Title: Ufm1 (Ubiquitin-fold modifier 1), Drosophila melanogaster

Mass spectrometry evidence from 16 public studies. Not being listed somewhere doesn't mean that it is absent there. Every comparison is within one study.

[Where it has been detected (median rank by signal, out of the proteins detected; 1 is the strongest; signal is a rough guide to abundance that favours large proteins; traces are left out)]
- preblastoderm embryo extract — no. 540 of 2500 (1 study)
- embryo — no. 500 of 1600 (1 study)
- S2 cells (Drosophila melanogaster with Cricket paralysis virus) — no. 600 of 1400 (1 study)
- S2 cells — no. 620 of 1400 (1 study)
- prepupa — no. 1900 of 6900 (1 study)
- testis — no. 1700 of 5700 (1 study)
- whole body — no. 1700 of 4900 (2 studies, 1400 to 2100)
- S2R+ cells — no. 1600 of 4200 (1 study)
- head — no. 1900 of 5300 (3 studies, 1400 to 2000)
- midgut — no. 1500 of 2400 (1 study)
- flight muscle — no. 1500 of 2200 (1 study)

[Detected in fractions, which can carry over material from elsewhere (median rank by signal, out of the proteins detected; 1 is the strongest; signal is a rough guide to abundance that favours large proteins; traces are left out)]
- L2-4 cells, cytoplasm — no. 370 of 3300 (1 study)
- L2-4 cells, membranes — no. 400 of 3900 (1 study)
- L2-4 cells, soluble nuclear extract — no. 790 of 3800 (1 study)
- L2-4 cells, chromatin — no. 840 of 3400 (1 study)

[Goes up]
- P. entomophila infection (6 h) vs uninfected — dissected guts of adult male Drosophila melanogaster — 2.1x (n=5)
- P. entomophila infection (16 h) vs uninfected — dissected guts of adult male Drosophila melanogaster — 2.3x (n=5)
- P. entomophila infection (16 h) vs uninfected — dissected guts of adult female Drosophila melanogaster — 5.2x (n=5)
- salm knockdown vs wild type — indirect flight muscles of adult Drosophila melanogaster — 1.8x (n=2)

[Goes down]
- POLγ exonuclease-deficient mtDNA mutator vs tamas wild-type control — fat body of third instar Drosophila melanogaster larvae — 1.8x (n=4)